HNRNPL (Heterogeneous nuclear ribonucleoprotein L), Homo sapiens [P14866] (entries 1 to 257 of 1286)

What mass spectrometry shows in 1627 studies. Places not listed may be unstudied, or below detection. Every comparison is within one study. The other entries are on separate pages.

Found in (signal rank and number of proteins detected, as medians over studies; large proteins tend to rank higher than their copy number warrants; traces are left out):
- D283 Med cells — rank 27 of 9600 (1 study)
- neurons — rank 30 of 5800 (1 study)
- OV231 cells — rank 37 of 7200 (1 study)
- double-positive cells — rank 40 of 5800 (1 study)
- telencephalic organoids — rank 42 of 5900 (1 study)
- PEO1 cells — rank 47 of 6300 (1 study)
- KARPAS-45 cells — rank 39 of 3400 (1 study)
- OVCAR-3 cells — rank 59 of 7300 (3 studies, 45 to 220)
- KG-1a cells — rank 55 of 6000 (1 study)
- Ewing sarcoma cells — rank 63 of 7300 (1 study)
- iPSC-derived cardiac cells — rank 61 of 6800 (1 study)
- ERα-CALUX cells — rank 53 of 4700 (1 study)
- C-28/I2 cells — rank 49 of 3800 (1 study)
- Huh7 cells (Homo sapiens with Dengue virus) — rank 34 of 1800 (1 study)
- iPSC-derived neural cells — rank 73 of 8300 (1 study)
- ALL-SIL cells — rank 48 of 3300 (1 study)
- 1411H cells — rank 39 of 2100 (1 study)
- Merkel cell carcinoma xenograft tumor (Homo sapiens with Mus musculus) — rank 89 of 11000 (1 study)
- KBM-7 cells — rank 77 of 7500 (1 study)
- Patu-T cells — rank 48 of 2800 (1 study)
- naive pluripotent stem cells — rank 61 of 4300 (1 study)
- ML-2 cells — rank 71 of 5800 (1 study)
- BxPC-3 cells — rank 54 of 3300 (3 studies, 54 to 150)
- KG-1 cells — rank 73 of 6000 (1 study)
- acute myeloid leukemia cells — rank 62 of 4300 (1 study)
- SK-N-BE(2)-C cells — rank 65 of 4700 (1 study)
- HPB-ALL cells — rank 56 of 3200 (1 study)
- SK-N-SH cells — rank 57 of 3300 (1 study)
- 293T cells (Homo sapiens with Severe acute respiratory syndrome coronavirus 2) — rank 87 of 7600 (1 study)
- CD34+ hematopoietic stem/progenitor cells — rank 86 of 7000 (1 study)
- RS4;11 cells — rank 79 of 5800 (1 study)
- LOUCY cells — rank 63 of 3600 (1 study)
- CCRF-CEM cells — rank 63 of 3600 (1 study)
- UT-7 cells — rank 80 of 5900 (1 study)
- NBL-S cells — rank 67 of 3900 (1 study)
- naive T cells — rank 79 of 5400 (1 study)
- Huh7 cells (Homo sapiens with MERS coronavirus) — rank 90 of 6900 (1 study)
- PeTa cells — rank 67 of 3700 (1 study)
- hESC-derived organoids — rank 94 of 7200 (1 study)
- NALM-6 cells — rank 100 of 8100 (1 study)
- TEX cells — rank 93 of 6800 (1 study)
- thymus — rank 63 of 3100 (1 study)
- medulloblastoma — rank 100 of 7700 (2 studies, 89 to 110)
- memory T cells — rank 85 of 5500 (1 study)
- H460 cells — rank 79 of 4800 (2 studies, 72 to 86)
- pluripotent stem cell-derived neurons — rank 73 of 4100 (1 study)
- 293T cells — rank 84 of 5400 (2 studies, 84 to 85)
- iPSC-derived neuronal cells — rank 100 of 7600 (1 study)
- P12-ICHIKAWA cells — rank 67 of 3300 (1 study)
- HSB-2 cells — rank 67 of 3300 (1 study)
- PEER cells — rank 68 of 3400 (1 study)
- NLF cells — rank 70 of 3600 (1 study)
- OCI-AML2 cells — rank 86 of 5200 (2 studies, 73 to 98)
- SET-2 cells — rank 91 of 5900 (1 study)
- gastric cancer cell lines — rank 100 of 7500 (1 study)
- HEL92.1.7 cells — rank 91 of 5800 (1 study)
- LNCaP-abl cells — rank 52 of 1900 (1 study)
- N/TERT-1 keratinocytes — rank 100 of 6900 (1 study)
- peripheral blood leukocytes — rank 77 of 4100 (1 study)
- HEK293T cells (Homo sapiens with Severe acute respiratory syndrome coronavirus 2) — rank 88 of 5200 (1 study)
- Huh7 cells (Homo sapiens with SARS coronavirus) — rank 98 of 6500 (1 study)
- peripheral blood AML blasts — rank 91 of 5500 (1 study)
- EOL-1 cells — rank 95 of 5900 (1 study)
- SK-N-SH cells (Homo sapiens with Japanese encephalitis virus) — rank 71 of 3200 (1 study)
- OCI-AML5 cells — rank 98 of 5900 (1 study)
- RH36 cells — rank 84 of 4300 (1 study)
- embryoid bodies — rank 110 of 7200 (1 study)
- Mono-Mac-6 cells — rank 100 of 6000 (1 study)
- medulloblastoma tumor — rank 120 of 8300 (1 study)
- SK-N-SH cells (Homo sapiens with West Nile virus) — rank 75 of 3200 (1 study)
- MEL202 R625G-DEG cells — rank 120 of 7900 (1 study)
- BE(2)-C cells — rank 98 of 5400 (2 studies, 52 to 140)
- PL-21 cells — rank 100 of 5700 (1 study)
- SW620 cells — rank 95 of 5000 (6 studies, 68 to 350)
- Kasumi-1 cells — rank 90 of 4500 (3 studies, 68 to 450)
- MOLT-16 cells — rank 78 of 3400 (1 study)
- SCaBER cells — rank 99 of 5400 (1 study)
- PLB-985 cells — rank 100 of 5900 (1 study)
- embryonic stem cells — rank 120 of 7100 (6 studies, 59 to 880)
- HEK293 Flp-In cells — rank 130 of 8400 (1 study)
- neural stem cell spheroids — rank 72 of 2600 (1 study)
- circulating osteoprogenitor cells — rank 75 of 2900 (1 study)
- SK-N-BE(2) cells (Homo sapiens with Human alphaherpesvirus 3) — rank 100 of 5600 (1 study)
- iPSC-derived podocytes — rank 82 of 3400 (1 study)
- WaGa cells (Homo sapiens with Merkel cell polyomavirus) — rank 91 of 4200 (1 study)
- T-ALL cells — rank 98 of 4800 (2 studies, 54 to 140)
- SIG-M5 cells — rank 110 of 5800 (1 study)
- RPMI-8226 cells — rank 100 of 4900 (3 studies, 100 to 230)
- Flp-In 293 cells — rank 130 of 7700 (1 study)
- LS180 cells — rank 150 of 11000 (1 study)
- Huh7 cells (Homo sapiens with Zika virus) — rank 63 of 1800 (1 study)
- peripheral blood leukemia cells — rank 110 of 5600 (3 studies, 82 to 140)
- SKM-1 cells — rank 120 of 6000 (1 study)
- HSMM-C3 cells — rank 97 of 4100 (1 study)
- GP2d cells — rank 120 of 6200 (1 study)
- cultured cancer cells — rank 140 of 8300 (1 study)
- cerebral organoids — rank 110 of 5400 (9 studies, middle half 90 to 260)
- CD4+CCR6+ T cells — rank 110 of 5000 (1 study)
- 2102Ep cells — rank 88 of 3200 (1 study)
- THP-1 cells (Homo sapiens with Semliki Forest virus) — rank 110 of 4900 (1 study)
- H1688 cells — rank 74 of 2200 (1 study)
- 1321N1 cells — rank 170 of 11000 (1 study)
- glioblastoma stem cells — rank 87 of 2900 (2 studies, 65 to 110)
- chronic lymphocytic leukemia cells — rank 100 of 3800 (3 studies, 94 to 100)
- Huh7 cells (Homo sapiens with Severe acute respiratory syndrome coronavirus 2) — rank 120 of 5900 (2 studies, 69 to 180)
- KMS-34 cells — rank 110 of 4700 (1 study)
- induced pluripotent stem cells — rank 140 of 7000 (20 studies, middle half 110 to 180)
- U-937 cells — rank 120 of 4900 (7 studies, 82 to 280)
- MM6 cells — rank 130 of 5900 (1 study)
- neural progenitor cells — rank 100 of 4000 (6 studies, 46 to 200)
- OCI-AML3 cells — rank 110 of 4300 (3 studies, 77 to 130)
- Huh7 cells (Homo sapiens with Poliovirus) — rank 70 of 1800 (1 study)
- MDA-MB-435 cells — rank 76 of 2000 (1 study)
- U1 cells (Homo sapiens with Human immunodeficiency virus 1) — rank 140 of 6400 (1 study)
- iPSC-derived dopaminergic neurons — rank 160 of 8800 (1 study)
- MEG-01 cells — rank 150 of 7300 (2 studies, 130 to 160)
- SK-MEL-147 cells — rank 150 of 8000 (1 study)
- brain organoids (Homo sapiens with Oropouche virus) — rank 130 of 5200 (1 study)
- H4 cells — rank 120 of 5100 (1 study)
- frontal lobe — rank 95 of 3000 (1 study)
- SU.86.86 cells — rank 160 of 7900 (1 study)
- pancreatic neuroendocrine neoplasm — rank 150 of 7000 (1 study)
- IMR-32 cells — rank 99 of 3200 (1 study)
- Jurkat cells — rank 120 of 5000 (20 studies, middle half 76 to 230)
- SUP-T1 cells — rank 92 of 2700 (2 studies, 71 to 110)
- imBMEP-A cells — rank 100 of 3500 (1 study)
- OCI-Ly1 cells — rank 160 of 7900 (1 study)
- LP-1 cells — rank 160 of 8100 (1 study)
- umbilical cord blood — rank 84 of 2200 (1 study)
- iPSC-derived myoblasts — rank 140 of 5700 (1 study)
- pancreatic cancer cell lines — rank 110 of 3500 (1 study)
- 1BR3-hTERT cells — rank 160 of 7400 (1 study)
- DKFZ-BT66 cells — rank 140 of 5700 (1 study)
- CD34+ bone marrow cells — rank 120 of 4100 (1 study)
- Flp-In T-REx 293 cells — rank 170 of 8300 (1 study)
- BLM cells — rank 160 of 7700 (1 study)
- T-REx-293 cells — rank 150 of 7100 (2 studies, 110 to 200)
- LGG275 astrocytoma cells — rank 130 of 5300 (1 study)
- PNT1A cells — rank 140 of 5300 (1 study)
- kidney organoids — rank 120 of 3800 (2 studies, 79 to 150)
- low-grade serous ovarian carcinoma cell lines — rank 140 of 5500 (1 study)
- JeKo-1 cells — rank 140 of 5500 (1 study)
- HMC3 cells — rank 170 of 8100 (2 studies, 120 to 210)
- HAP1 cells — rank 160 of 7000 (12 studies, middle half 120 to 270)
- diffuse intrinsic pontine glioma cells — rank 96 of 2600 (1 study)
- cortical organoids — rank 130 of 4800 (5 studies, 61 to 290)
- LM3 cells — rank 140 of 5300 (1 study)
- HD-MB03 cells — rank 120 of 4300 (2 studies, 69 to 180)
- BT40 cells — rank 130 of 4600 (1 study)
- HBEC3-KT cells — rank 130 of 4600 (1 study)
- NCI-H660 cells — rank 180 of 9500 (1 study)
- ME-1 cells — rank 140 of 5800 (1 study)
- renal proximal tubular epithelial cells — rank 170 of 7500 (1 study)
- stem cell-derived islets — rank 130 of 4700 (1 study)
- SK-MEL-239 cells — rank 130 of 4700 (1 study)
- breast cell lines — rank 93 of 2300 (1 study)
- SF188 cells — rank 100 of 2800 (1 study)
- HK-2 cells — rank 130 of 4600 (2 studies, 120 to 140)
- SK-MEL-28 cells — rank 160 of 7000 (2 studies, 140 to 180)
- SUIT-2.028 cells — rank 81 of 1700 (1 study)
- WPMY-1 cells — rank 110 of 3100 (1 study)
- iPSC-derived midbrain progenitor cells — rank 160 of 6700 (1 study)
- naive B cells — rank 110 of 3300 (2 studies, 94 to 130)
- PSN1 cells — rank 190 of 8900 (1 study)
- QBI-293 cells — rank 160 of 7000 (1 study)
- regulatory T cells — rank 110 of 3100 (1 study)
- glioma stem cells — rank 170 of 7000 (3 studies, 53 to 270)
- renal proximal tubular epithelial cells (Homo sapiens with BK polyomavirus) — rank 170 of 7500 (1 study)
- BPH1 cells — rank 79 of 1600 (1 study)
- proximal tubular epithelial cells — rank 160 of 6400 (1 study)
- Huh7 cells — rank 160 of 6500 (14 studies, middle half 100 to 210)
- HepAD38 cells — rank 140 of 4400 (1 study)
- HFFF-TERT fibroblasts (Homo sapiens with Vaccinia virus) — rank 170 of 6900 (2 studies, 160 to 180)
- DKFZ-BT40 cells — rank 150 of 5600 (1 study)
- HGEK-16 gingival keratinocytes — rank 110 of 3100 (1 study)
- WM-266-4 cells — rank 100 of 2500 (1 study)
- Calu-3 cells (Homo sapiens with Severe acute respiratory syndrome coronavirus 2) — rank 180 of 7400 (4 studies, 120 to 330)
- SH-SY5Y cells — rank 170 of 7100 (16 studies, middle half 120 to 240)
- HCCLM3 cells — rank 160 of 5800 (1 study)
- QH cells — rank 120 of 3500 (1 study)
- CD4+ CAR-T cells — rank 150 of 5100 (1 study)
- NB1 cells — rank 190 of 8300 (2 studies, 160 to 220)
- AC16 cells (Homo sapiens with Severe acute respiratory syndrome coronavirus 2) — rank 140 of 4400 (1 study)
- iPS cells — rank 120 of 3400 (5 studies, 73 to 280)
- OECM-1 cells — rank 170 of 6700 (1 study)
- HFFF-TERT fibroblasts — rank 170 of 6900 (2 studies, 160 to 180)
- SD-1 cells — rank 160 of 5700 (1 study)
- conventional CD4+ T cells — rank 120 of 3000 (1 study)
- urothelial cells (Homo sapiens with BK polyomavirus) — rank 180 of 7500 (1 study)
- SW48 cells — rank 120 of 3400 (1 study)
- OPM-2 cells — rank 190 of 8100 (1 study)
- CD4+ T cells — rank 150 of 5200 (4 studies, 83 to 170)
- OCI cells — rank 110 of 2900 (1 study)
- retinal pigment epithelium — rank 180 of 7100 (1 study)
- TT cells — rank 190 of 8100 (1 study)
- A549 cells (Homo sapiens with Human adenovirus C serotype 5) — rank 160 of 5600 (1 study)
- retina — rank 140 of 4100 (2 studies, 76 to 200)
- urothelial cells — rank 190 of 7500 (1 study)
- A431/CCKBR cells — rank 130 of 3500 (1 study)
- HEL cells — rank 160 of 5500 (1 study)
- SKOV3-IP1 cells — rank 180 of 6300 (1 study)
- HPNE cells — rank 160 of 4900 (1 study)
- hematopoietic stem cells — rank 130 of 3500 (1 study)
- midbrain organoids — rank 150 of 4400 (2 studies, 91 to 200)
- SK-N-BE(2) cells — rank 180 of 6600 (2 studies, 76 to 280)
- WM239A cells — rank 190 of 7200 (1 study)
- MIA PaCa-2 cells — rank 160 of 5100 (13 studies, middle half 140 to 260)
- OV81.2 cells — rank 190 of 7200 (1 study)
- tumor — rank 180 of 6200 (1 study)
- OE33 cells — rank 150 of 4600 (2 studies, 67 to 240)
- Calu-3 cells — rank 190 of 7400 (2 studies, 77 to 310)
- MDA-MB-468 cells — rank 170 of 5600 (5 studies, 120 to 410)
- H1944 cells — rank 120 of 2700 (1 study)
- Ramos cells — rank 150 of 4500 (5 studies, 110 to 590)
- AML blasts — rank 170 of 5800 (2 studies, 100 to 240)
- enteroids — rank 180 of 6300 (1 study)
- HUVEC-CS cells — rank 170 of 5900 (1 study)
- LS1034 cells — rank 200 of 7900 (1 study)
- amniotic fluid cells — rank 120 of 2700 (1 study)
- A549-ACE2 cells (Homo sapiens with Severe acute respiratory syndrome-related coronavirus) — rank 170 of 5700 (1 study)
- colorectal cancer organoids — rank 160 of 4600 (4 studies, 120 to 240)
- HGEK-16 gingival keratinocytes (Homo sapiens with Aggregatibacter actinomycetemcomitans) — rank 130 of 3300 (1 study)
- MKL-1 cells (Homo sapiens with Merkel cell polyomavirus) — rank 140 of 3900 (1 study)
- T2 cells — rank 160 of 4700 (1 study)
- A549-ACE2 cells (Homo sapiens with Severe acute respiratory syndrome coronavirus 2) — rank 180 of 5700 (3 studies, 120 to 490)
- U2OS cells — rank 160 of 4800 (20 studies, middle half 110 to 390)
- H1975 cells — rank 130 of 3000 (1 study)
- astrocytes (Homo sapiens with Human immunodeficiency virus 1 with Severe acute respiratory syndrome coronavirus 2) — rank 180 of 5600 (1 study)
- RKO cells — rank 170 of 5200 (9 studies, middle half 160 to 210)
- SiHa cells (Homo sapiens with Human papillomavirus type 16) — rank 150 of 3900 (1 study)
- A431 cells — rank 190 of 6200 (4 studies, 50 to 380)
- HGEK-16 gingival keratinocytes (Homo sapiens with Aggregatibacter aphrophilus with Aggregatibacter actinomycetemcomitans) — rank 140 of 3300 (1 study)
- HEK293 cells — rank 170 of 5300 (54 studies, middle half 88 to 310)
- mammary epithelial and breast cancer cell lines — rank 160 of 4300 (1 study)
- SW480 cells — rank 190 of 6500 (9 studies, middle half 140 to 260)
- trophectoderm-like cells — rank 220 of 8600 (1 study)
- CD8+ T cell clones — rank 130 of 2800 (1 study)
- induced neurons — rank 180 of 5900 (5 studies, 140 to 510)
- MCF7 and T47D cells — rank 210 of 7400 (1 study)
- pancreatic duct-like organoids — rank 170 of 5200 (2 studies, 160 to 180)
- SK-OV-3 cells — rank 150 of 3900 (5 studies, 84 to 630)
- HGEK-16 gingival keratinocytes (Homo sapiens with Aggregatibacter aphrophilus) — rank 140 of 3300 (1 study)
- ECRF24 cells — rank 140 of 3300 (1 study)
- A549 cells (Homo sapiens with Severe acute respiratory syndrome coronavirus 2) — rank 160 of 4100 (4 studies, 120 to 310)
- HMy2.C1R cells — rank 210 of 7700 (1 study)
- CD3+ T cells — rank 140 of 3100 (1 study)
- lentoid bodies — rank 230 of 8700 (1 study)
- A-498 cells — rank 180 of 5300 (2 studies)
- HL-60 cells — rank 170 of 4600 (6 studies, 100 to 1300)
- 92-1 cells — rank 130 of 2900 (1 study)
- Hep3B2.1-7 cells — rank 200 of 6600 (1 study)
- liver sinusoidal endothelial cells — rank 200 of 6800 (1 study)
- HK-2 cells (Homo sapiens with Severe acute respiratory syndrome coronavirus 2) — rank 160 of 4300 (1 study)
- B cells — rank 130 of 2900 (3 studies, 110 to 410)
- SeAx cells — rank 150 of 3500 (1 study)
- Expi293F cells — rank 150 of 3400 (1 study)
- NCI-H1975 cells — rank 190 of 5500 (2 studies, 160 to 210)